NG-Monomethyl-L-arginine

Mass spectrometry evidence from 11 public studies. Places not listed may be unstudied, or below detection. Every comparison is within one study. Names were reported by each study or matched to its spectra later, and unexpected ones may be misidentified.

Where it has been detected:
- multiple myeloma cells (Homo sapiens)  1 study
- peripheral blood mononuclear cells (Homo sapiens)  1 study
- tumor-associated myeloid cells (Homo sapiens)  1 study
- glioblastoma cells (Homo sapiens)  1 study
- left ventricle (Homo sapiens)  1 study
- right atrium (Homo sapiens)  1 study
- right ventricle (Homo sapiens)  1 study
- cerebral cortex (Mus musculus)  1 study
- tumor-associated myeloid cells (Mus musculus)  1 study
- bone marrow-derived macrophages (Mus musculus)  1 study
- microglia (Mus musculus)  1 study
- heart (Mus musculus)  1 study
- liver (Mus musculus)  1 study
- T cells (Mus musculus)  1 study

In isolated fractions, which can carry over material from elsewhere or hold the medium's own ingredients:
- egg, polar extract (Apis mellifera)  1 study

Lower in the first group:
- 24 h fasting vs fed, in wild-type mice — cerebral cortex of 6-9 week old mice — 1.7-fold (n=10)
- 24 h fasting vs fed, in neuron-specific Depdc5 knockout mice — cerebral cortex of 6-9 week old mice — 1.7-fold (n=10)
- radiation plus nanoparticle therapy vs radiation alone — Gr1-positive tumor-associated myeloid cells isolated by magnetic beads from brain tumors of glioma-bearing mice — 2.4-fold (n=3)